F6I1.15, At1g16880 in Arabidopsis thaliana

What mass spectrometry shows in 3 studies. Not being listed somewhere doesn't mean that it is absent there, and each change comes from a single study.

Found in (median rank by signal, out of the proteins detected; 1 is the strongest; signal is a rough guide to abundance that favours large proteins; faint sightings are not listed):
leaf trichomes: #140 of 940 (1 study)
seed: #1200 of 7800 (1 study)

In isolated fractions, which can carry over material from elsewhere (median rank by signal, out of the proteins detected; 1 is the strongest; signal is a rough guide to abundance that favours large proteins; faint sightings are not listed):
seed, polysomes: #280 of 5300 (1 study)
seed, monosomes: #380 of 6300 (1 study)

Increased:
seeds of Arabidopsis thaliana accession Cvi-0 vs seeds of Arabidopsis thaliana accession Col-0 | Cvi-0 vs Col-0, imbibed seeds, monosomal fraction | 2.8× (n=3)
seeds of Arabidopsis thaliana accession Cvi-0 vs seeds of Arabidopsis thaliana accession Col-0 | Cvi-0 vs Col-0, imbibed seeds, polysomal fraction | 4.7× (n=3)

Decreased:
seeds of Arabidopsis thaliana accession Col-0 | imbibed (48 h) vs after-ripened seeds, monosomal fraction | 3.8× (n=3)